Pseudomonas putida rpiA (Ribose-5-phosphate isomerase A) [Q88CN0]

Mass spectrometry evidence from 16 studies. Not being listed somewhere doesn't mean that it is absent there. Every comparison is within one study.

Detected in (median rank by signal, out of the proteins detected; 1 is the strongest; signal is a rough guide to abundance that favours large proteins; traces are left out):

- cultured cells [#720 of 2000 (16 studies, middle half 640 to 900)]

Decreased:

- Pseudomonas putida KT2440 wild-type strain cultures | acetate vs glucose as carbon source | 2-fold (n=3)
- Pseudomonas putida KT2440 wild-type strain cultures | glucose with acetate vs glucose alone | 1.6-fold (n=3)